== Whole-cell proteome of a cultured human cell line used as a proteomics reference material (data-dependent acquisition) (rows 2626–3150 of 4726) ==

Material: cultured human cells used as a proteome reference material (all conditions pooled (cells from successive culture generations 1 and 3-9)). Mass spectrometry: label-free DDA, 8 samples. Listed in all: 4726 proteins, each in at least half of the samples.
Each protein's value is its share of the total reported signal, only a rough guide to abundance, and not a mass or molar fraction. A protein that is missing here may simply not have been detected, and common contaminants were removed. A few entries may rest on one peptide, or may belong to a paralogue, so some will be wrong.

rank	gene	abundance (ppm)	detected_in
2626	SCCPDH	13	8/8
2627	MAGED1	13	8/8
2628	LIMS1	13	8/8
2629	METTL1	12	8/8
2630	SGPL1	12	8/8
2631	HSPB8	12	6/8
2632	SETD7	12	8/8
2633	KIF3B	12	8/8
2634	FKBP8	12	8/8
2635	HLA-C	12	8/8
2636	FAM91A1	12	8/8
2637	HGH1	12	8/8
2638	WDR74	12	8/8
2639	NAA25	12	8/8
2640	NXT1/NXT2	12	7/8
2641	AUP1	12	8/8
2642	CLU	12	7/8
2643	GBP1	12	8/8
2644	LGMN	12	8/8
2645	NOL4L	12	8/8
2646	SIPA1	12	7/8
2647	COPS7A	12	8/8
2648	CMSS1	12	8/8
2649	RAI14	12	8/8
2650	NUP50	12	8/8
2651	UBR4	12	8/8
2652	G6PC3	12	8/8
2653	C8orf82	12	8/8
2654	ARL3	12	8/8
2655	NECTIN2	12	8/8
2656	MFF	12	8/8
2657	PDLIM3	12	8/8
2658	UBE2G2	12	7/8
2659	TBC1D15	12	8/8
2660	ARAF	12	8/8
2661	PSMG2	12	8/8
2662	NELFE	12	8/8
2663	NIT1	12	8/8
2664	MOB4	12	8/8
2665	STRN	12	8/8
2666	ADAM10	12	8/8
2667	CUL5	12	8/8
2668	COMMD10	12	8/8
2669	PODXL	12	8/8
2670	L1RE1	12	8/8
2671	APOO	12	8/8
2672	MVK	12	8/8
2673	LYRM7	12	7/8
2674	DDX54	12	8/8
2675	APP	12	8/8
2676	MCCC1	12	8/8
2677	TAOK3	12	8/8
2678	GPD1L	12	8/8
2679	RRAGC/RRAGD	12	8/8
2680	PTPN11	12	8/8
2681	RCOR1	12	8/8
2682	SCYL2	12	8/8
2683	RAP1GDS1	12	8/8
2684	SEH1L	12	8/8
2685	HDGFL2	12	8/8
2686	CDK5RAP3	12	8/8
2687	WDR43	12	8/8
2688	SMARCB1	12	8/8
2689	WDR4	12	8/8
2690	BCAS1	12	8/8
2691	ALG1	12	8/8
2692	RNF114	12	8/8
2693	NECAP2	12	7/8
2694	CYP24A1	12	8/8
2695	MRPL4	12	8/8
2696	RAB22A	12	8/8
2697	ADNP	12	8/8
2698	MT-CYB	11	6/8
2699	PNKP	11	8/8
2700	PPIC	11	6/8
2701	GALNT7	11	8/8
2702	WDR36	11	8/8
2703	PREP	11	8/8
2704	CXorf38	11	8/8
2705	CZIB	11	8/8
2706	CRNKL1	11	8/8
2707	TRPV2	11	8/8
2708	MEPCE	11	8/8
2709	CHID1	11	7/8
2710	CUL2	11	8/8
2711	RNF113A	11	8/8
2712	PDCD4	11	7/8
2713	PELO	11	8/8
2714	ATP6V1D	11	7/8
2715	ATPAF2	11	8/8
2716	TBCE	11	8/8
2717	RAB23	11	8/8
2718	SEL1L	11	8/8
2719	SRSF4	11	8/8
2720	PNO1	11	8/8
2721	GIGYF2	11	8/8
2722	KIF2A	11	8/8
2723	PTRHD1	11	8/8
2724	LANCL1	11	8/8
2725	COPG2	11	8/8
2726	PITHD1	11	8/8
2727	GOLGA5	11	8/8
2728	RAVER1	11	8/8
2729	NHLRC2	11	8/8
2730	ATP6V0A1	11	8/8
2731	RUFY1	11	8/8
2732	CEP55	11	8/8
2733	SEC24C	11	8/8
2734	MTCH1	11	8/8
2735	SNX4	11	8/8
2736	HAX1	11	8/8
2737	PIGT	11	8/8
2738	CBX1	11	8/8
2739	Q96M66	11	4/8
2740	CDK2	11	8/8
2741	EBAG9	11	6/8
2742	SPC24	11	7/8
2743	ARGLU1	11	7/8
2744	ADAM9	11	8/8
2745	WASHC4	11	8/8
2746	RRM2	11	8/8
2747	CLPB	11	8/8
2748	THOC5	11	8/8
2749	ERAL1	11	8/8
2750	APEH	11	8/8
2751	SAP30BP	11	7/8
2752	UFSP2	11	8/8
2753	NOC4L	11	8/8
2754	EHBP1	11	8/8
2755	ARIH1	11	8/8
2756	MICU1	11	8/8
2757	VAMP5	11	8/8
2758	GFER	11	8/8
2759	NFS1	11	8/8
2760	GINS2	11	8/8
2761	ADPRS	11	8/8
2762	EXOC4	11	8/8
2763	SLC37A4	11	7/8
2764	POLR2A	11	8/8
2765	EIF2B5	11	8/8
2766	TRIM27	11	8/8
2767	NLN	11	8/8
2768	PPIG	11	8/8
2769	ZNF787	11	8/8
2770	ABCF3	11	8/8
2771	SLC25A12	11	8/8
2772	CNOT1	11	8/8
2773	LMCD1	11	8/8
2774	POLR1F	10	7/8
2775	ELOVL1	10	5/8
2776	ROCK2	10	8/8
2777	GOLGB1	10	8/8
2778	CSTF1	10	7/8
2779	YIPF6	10	7/8
2780	ANKFY1	10	8/8
2781	OCRL	10	8/8
2782	OXA1L	10	8/8
2783	TTC9C	10	4/8
2784	ANLN	10	8/8
2785	MRPL13	10	8/8
2786	ALG3	10	8/8
2787	RFC3	10	8/8
2788	SCYL1	10	8/8
2789	UAP1L1	10	8/8
2790	NIF3L1	10	8/8
2791	CPSF4	10	8/8
2792	ITGB4	10	8/8
2793	NENF	10	7/8
2794	DCAF13	10	8/8
2795	SMAP1	10	7/8
2796	HSPA4L	10	8/8
2797	TEX264	10	8/8
2798	MGME1	10	8/8
2799	COPRS	10	7/8
2800	COMMD6	10	6/8
2801	RRP12	10	8/8
2802	RTF1	10	8/8
2803	TPRKB	10	7/8
2804	MECP2	10	8/8
2805	SP1	10	7/8
2806	MRPL46	10	8/8
2807	UQCC1	10	8/8
2808	GYS1	10	8/8
2809	BYSL	10	8/8
2810	SERPINE1	10	7/8
2811	AHR	10	8/8
2812	ZW10	10	8/8
2813	MT-ND5	10	8/8
2814	RMDN3	10	8/8
2815	PARN	10	8/8
2816	MPHOSPH10	10	8/8
2817	LCLAT1	10	8/8
2818	PSME3IP1	10	8/8
2819	C11orf54	10	8/8
2820	TBK1	10	8/8
2821	ZNF384	10	8/8
2822	YTHDF1	10	8/8
2823	PWP1	10	8/8
2824	PPIL4	10	8/8
2825	POLR2J3/POLR2J2/POLR2J	10	8/8
2826	XIAP	9.9	8/8
2827	EXOC7	9.9	8/8
2828	NOC3L	9.9	8/8
2829	DDX56	9.9	8/8
2830	NCAPH	9.9	8/8
2831	SS18	9.9	7/8
2832	RHBDD2	9.9	7/8
2833	NUDT9	9.9	8/8
2834	FAHD2A/FAHD2B	9.9	8/8
2835	NUP160	9.9	8/8
2836	STX10	9.8	8/8
2837	TEX10	9.8	8/8
2838	ASPSCR1	9.8	8/8
2839	NCSTN	9.8	8/8
2840	MRPL42	9.8	5/8
2841	RPRD2	9.7	8/8
2842	GLA	9.7	8/8
2843	ITGB6	9.7	8/8
2844	KRI1	9.7	8/8
2845	MID1IP1	9.7	7/8
2846	UBE2S	9.7	8/8
2847	GINS4	9.7	8/8
2848	FAM210A	9.7	8/8
2849	UBE2R2	9.7	7/8
2850	SAMHD1	9.7	8/8
2851	NARS2	9.7	7/8
2852	TMEM30A	9.6	8/8
2853	MRPS10	9.6	7/8
2854	VKORC1	9.6	4/8
2855	ABCB7	9.6	8/8
2856	MRPL40	9.6	8/8
2857	CANT1	9.6	8/8
2858	FAM83H	9.6	8/8
2859	EDC4	9.6	8/8
2860	WDR3	9.6	8/8
2861	PALM2AKAP2	9.6	8/8
2862	BMS1	9.6	8/8
2863	CNOT7	9.6	8/8
2864	GEMIN7	9.5	5/8
2865	CCDC43	9.5	7/8
2866	TRMT1	9.5	8/8
2867	LARP4B	9.5	8/8
2868	RRAGA/RRAGB	9.5	8/8
2869	NOL9	9.5	8/8
2870	IFI30	9.5	7/8
2871	TMA16	9.5	8/8
2872	ITGB5	9.4	8/8
2873	TNS3	9.4	8/8
2874	UTP15	9.4	8/8
2875	PAK1IP1	9.4	8/8
2876	FKBP10	9.4	8/8
2877	ELMOD2	9.4	8/8
2878	TSC22D4	9.3	8/8
2879	TRAPPC5	9.3	8/8
2880	SAFB2	9.3	8/8
2881	CERT1	9.3	8/8
2882	UNC45A	9.3	8/8
2883	SUN2	9.3	8/8
2884	MOV10	9.3	8/8
2885	TMEM87A	9.3	8/8
2886	DBR1	9.3	8/8
2887	MYH14	9.3	8/8
2888	GAPVD1	9.3	8/8
2889	RTF2	9.3	8/8
2890	NDUFAF4	9.3	7/8
2891	QPCTL	9.3	8/8
2892	SDHD	9.3	5/8
2893	MRPS33	9.3	6/8
2894	AKAP8	9.2	8/8
2895	PDCD11	9.2	8/8
2896	RNF2	9.2	8/8
2897	TSEN34	9.2	8/8
2898	DNAJB12	9.2	8/8
2899	GTF2E1	9.2	8/8
2900	REEP4	9.2	7/8
2901	KIF21A	9.2	8/8
2902	PTP4A2	9.2	8/8
2903	CIAPIN1	9.1	7/8
2904	CCDC50	9.1	7/8
2905	OSGEP	9.1	8/8
2906	PATL1	9.1	8/8
2907	WASF2	9.1	8/8
2908	AGPAT5	9.1	8/8
2909	CERS6	9.1	7/8
2910	DIP2B	9.1	8/8
2911	SH3BGRL2	9.1	6/8
2912	ASH2L	9.1	8/8
2913	PI4K2A	9.1	8/8
2914	ALG2	9.1	8/8
2915	SP3	9	6/8
2916	RRP15	9	8/8
2917	CCS	9	8/8
2918	EGFR	9	8/8
2919	IKBKG	9	8/8
2920	CP	9	8/8
2921	RAD50	8.9	8/8
2922	CRAT	8.9	8/8
2923	STX5	8.9	8/8
2924	MPZL1	8.9	8/8
2925	WDR46	8.8	8/8
2926	GOLPH3L	8.8	7/8
2927	GOLGA2	8.8	8/8
2928	P3H1	8.8	8/8
2929	TMEM214	8.8	8/8
2930	POF1B	8.8	8/8
2931	FAM241A	8.8	7/8
2932	ZC3H14	8.8	8/8
2933	AKT1S1	8.8	8/8
2934	GUK1	8.8	7/8
2935	GMPPA	8.8	7/8
2936	TMEM115	8.8	8/8
2937	ZNF622	8.8	8/8
2938	YY1	8.7	7/8
2939	CCNDBP1	8.7	7/8
2940	RHOF	8.7	8/8
2941	RBM34	8.7	8/8
2942	MDFIC	8.6	8/8
2943	ZC3H11A	8.6	8/8
2944	KDM1A	8.6	8/8
2945	FXR2	8.6	8/8
2946	RAP1A	8.6	8/8
2947	PRNP	8.6	8/8
2948	DGAT1	8.6	8/8
2949	RAB27A	8.6	8/8
2950	SMARCC1	8.6	8/8
2951	HDHD5	8.6	8/8
2952	PTDSS2	8.5	8/8
2953	NUB1	8.5	8/8
2954	ATP5IF1	8.5	4/8
2955	YIPF4	8.5	5/8
2956	POLDIP3	8.5	8/8
2957	TMEM222	8.5	8/8
2958	PPP4R1	8.5	8/8
2959	ETFDH	8.5	8/8
2960	KIF23	8.5	8/8
2961	POLR2I	8.5	6/8
2962	PTPMT1	8.5	8/8
2963	NDUFAF7	8.5	8/8
2964	MRPS31	8.5	8/8
2965	MRPL16	8.5	7/8
2966	RBMS1	8.5	7/8
2967	SYMPK	8.5	8/8
2968	IFRD1	8.5	8/8
2969	RDH13	8.5	7/8
2970	DDC	8.5	8/8
2971	TSR2	8.4	5/8
2972	OAT	8.4	8/8
2973	DPAGT1	8.4	6/8
2974	AIDA	8.4	7/8
2975	ECHDC1	8.4	8/8
2976	POTEE/POTEF/POTEI/…	8.4	7/8
2977	CSK	8.4	8/8
2978	ISY1	8.4	8/8
2979	PTGR2	8.4	7/8
2980	NIPSNAP3A	8.4	8/8
2981	DHX36	8.4	8/8
2982	NBN	8.4	8/8
2983	CROCC	8.4	7/8
2984	GPR107	8.4	8/8
2985	CTNNA2	8.4	8/8
2986	TPMT	8.4	8/8
2987	TOM1	8.3	8/8
2988	EMSY	8.3	8/8
2989	UHRF1	8.3	8/8
2990	MRPL45	8.3	8/8
2991	RABAC1	8.3	5/8
2992	SPATS2	8.3	8/8
2993	BUD23	8.3	8/8
2994	DCTN6	8.3	8/8
2995	FNBP1L	8.3	8/8
2996	ZFPL1	8.2	7/8
2997	BCL10	8.2	7/8
2998	TNFAIP2	8.2	8/8
2999	GID8	8.2	8/8
3000	PTDSS1	8.2	6/8
3001	CEBPB	8.2	7/8
3002	MRPL37	8.2	8/8
3003	MKI67	8.1	8/8
3004	MRGBP	8.1	8/8
3005	RNF13	8.1	8/8
3006	DDX41	8.1	8/8
3007	TOP2B	8.1	8/8
3008	EXOC3	8.1	8/8
3009	PYGL	8.1	8/8
3010	MRPS30	8.1	8/8
3011	MRPL43	8	5/8
3012	CNPY4	8	7/8
3013	PDHX	8	8/8
3014	VPS37A	8	7/8
3015	RRM2B	8	8/8
3016	GRIPAP1	8	8/8
3017	AK3	8	8/8
3018	CHD1L	8	8/8
3019	DNAJC13	8	8/8
3020	PRP4K	7.9	8/8
3021	DNAJB4	7.9	8/8
3022	MIA3	7.9	8/8
3023	NDUFA9	7.9	8/8
3024	SPP1	7.9	5/8
3025	SRCAP	7.9	7/8
3026	OGT	7.9	8/8
3027	MRPS16	7.9	7/8
3028	TIMM17B	7.9	8/8
3029	NUDCD3	7.8	7/8
3030	KIFC1	7.8	8/8
3031	CHCHD5	7.8	8/8
3032	NR2E3	7.8	6/8
3033	EIF4EBP2	7.8	8/8
3034	RFK	7.8	7/8
3035	SHPK	7.8	8/8
3036	PEX5	7.8	8/8
3037	TDRKH	7.8	8/8
3038	PAPSS1	7.8	8/8
3039	CAMK2G	7.8	8/8
3040	TRIP12	7.8	8/8
3041	KNOP1	7.8	8/8
3042	KPNA3	7.8	8/8
3043	MFSD1	7.8	6/8
3044	IBA57	7.7	8/8
3045	PACSIN3	7.7	8/8
3046	LRWD1	7.7	8/8
3047	MRPL54	7.7	5/8
3048	CCDC32	7.7	7/8
3049	OSTM1	7.7	6/8
3050	CRIP1	7.7	4/8
3051	ARSA	7.7	7/8
3052	NOL6	7.7	8/8
3053	YME1L1	7.7	8/8
3054	BACC1	7.7	5/8
3055	CD68	7.7	6/8
3056	MTFR1	7.6	8/8
3057	UQCC2	7.6	7/8
3058	STK4	7.6	8/8
3059	PFKFB2	7.6	8/8
3060	COIL	7.6	8/8
3061	MT-CO3	7.6	4/8
3062	TAMM41	7.6	7/8
3063	FNDC3B	7.6	8/8
3064	ROCK1	7.6	8/8
3065	AATF	7.5	8/8
3066	SIN3A	7.5	8/8
3067	FUNDC2	7.5	5/8
3068	COA4	7.5	4/8
3069	SUPT6H	7.5	8/8
3070	QSOX2	7.5	8/8
3071	SMCHD1	7.5	8/8
3072	TSPAN15	7.5	7/8
3073	MANBAL	7.5	6/8
3074	FKBP15	7.5	8/8
3075	ARHGAP29	7.5	7/8
3076	TMEM9	7.5	4/8
3077	RHOT1	7.5	8/8
3078	DAP	7.5	8/8
3079	EXOSC7	7.5	8/8
3080	MRPL3	7.4	8/8
3081	TPBG	7.4	8/8
3082	CASP6	7.4	8/8
3083	MLF2	7.4	5/8
3084	CUX1	7.4	8/8
3085	PPIE	7.4	7/8
3086	WDR75	7.4	8/8
3087	ACTR1B	7.3	7/8
3088	CYB561D2	7.3	4/8
3089	SLC17A5	7.3	8/8
3090	DHX30	7.3	8/8
3091	PPM1A	7.3	8/8
3092	FMNL2	7.3	8/8
3093	HMBS	7.3	8/8
3094	OGA	7.3	8/8
3095	FAF1	7.3	7/8
3096	LNPEP	7.3	8/8
3097	FUCA1	7.3	7/8
3098	MPRIP	7.2	8/8
3099	STAM2	7.2	8/8
3100	DCTN4	7.2	8/8
3101	SPNS1	7.2	8/8
3102	FECH	7.2	8/8
3103	CDYL	7.2	8/8
3104	SH3GLB2	7.2	8/8
3105	CNOT2	7.2	7/8
3106	MRPL58	7.2	6/8
3107	SERINC1	7.2	7/8
3108	FKBP9	7.2	8/8
3109	RCL1	7.2	8/8
3110	HDAC8	7.2	6/8
3111	PMF1	7.1	7/8
3112	PSIP1	7.1	7/8
3113	CEP170	7.1	8/8
3114	ENDOD1	7.1	8/8
3115	RETREG3	7.1	8/8
3116	CPNE8/CPNE5	7.1	8/8
3117	YIF1A	7.1	7/8
3118	GFUS	7.1	8/8
3119	STRBP	7.1	8/8
3120	PLPP1	7.1	7/8
3121	MSI2	7.1	6/8
3122	CDH17	7.1	8/8
3123	CPSF3	7.1	8/8
3124	MRPL21	7	8/8
3125	ARFGAP2	7	8/8
3126	BAAT	7	7/8
3127	ITPKA	7	8/8
3128	RAB3GAP2	7	8/8
3129	ATP13A1	7	8/8
3130	XAB2	7	8/8
3131	CDS2	7	8/8
3132	EXOSC9	7	8/8
3133	TMEM209	7	8/8
3134	QTRT2	7	8/8
3135	SPAG7	7	6/8
3136	MRPL38	7	8/8
3137	FHL2	7	8/8
3138	BRCC3	7	7/8
3139	ACYP1	7	6/8
3140	CEPT1	7	8/8
3141	CDC73	6.9	8/8
3142	ODR4	6.9	8/8
3143	PSENEN	6.9	5/8
3144	USP10	6.9	8/8
3145	NDUFA11	6.9	7/8
3146	EXOSC10	6.9	8/8
3147	YTHDC1	6.9	8/8
3148	YIF1B	6.9	6/8
3149	UTP23	6.9	7/8
3150	SLC6A6	6.9	8/8